**Sus scrofa RPS6KA3 (Ribosomal protein S6 kinase) [A0A287A3K5]**

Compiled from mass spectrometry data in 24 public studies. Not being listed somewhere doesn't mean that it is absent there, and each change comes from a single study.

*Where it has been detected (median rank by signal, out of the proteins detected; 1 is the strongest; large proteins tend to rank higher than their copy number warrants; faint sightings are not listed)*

* longissimus dorsi muscle	#290 of 5100 (1 study)
* pancreatic ductal organoids	#530 of 8300 (1 study)
* IPEC-J2 cells (Sus scrofa with Salmonella enterica)	#440 of 2100 (1 study)
* pituitary gland	#820 of 6400 (1 study)
* IPEC-J2 cells	#480 of 2000 (1 study)
* anterior pituitary cells	#950 of 6400 (1 study)
* cecum	#850 of 3500 (1 study)
* endometrium	#1100 of 5100 (1 study)
* stomach pylorus	#850 of 3000 (1 study)
* duodenum	#960 of 3500 (1 study)
* proximal colon	#970 of 3500 (1 study)
* kidney	#1000 of 3300 (1 study)
* lung lower lobe	#1000 of 3200 (1 study)
* pancreas	#1500 of 6500 (2 studies, 650 to 2400)
* skeletal muscle	#1100 of 3000 (1 study)
* lung upper lobe	#1100 of 2900 (1 study)
* liver	#1400 of 3700 (2 studies, 1200 to 1700)
* heart	#1300 of 2400 (1 study)
* lung	#1700 of 4200 (2 studies, 1600 to 1700)
* distal colon	#1500 of 3200 (1 study)
* airway leukocytes	#1400 of 2400 (1 study)
* heart left ventricle	#1700 of 3500 (1 study)
* ileum	#1600 of 3300 (1 study)
* artery	#1300 of 2100 (1 study)
* granulosa cells	#1900 of 4300 (1 study)
* left ventricle	#2100 of 5000 (1 study)
* right atrium	#2200 of 5200 (1 study)
* right ventricle	#2200 of 5000 (1 study)
* lung	#2100 of 4600 (1 study)
* left atrium	#2400 of 5200 (1 study)
* peripheral blood mononuclear cells	#1800 of 2800 (1 study)
* jejunum	#2200 of 3500 (1 study)
* caudate nucleus	#3300 of 5100 (1 study)

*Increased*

* 6 months vs 0 months old, small-body Lijiang pigs — longissimus dorsi muscle of small-body Lijiang pigs — 1.6x (n=3)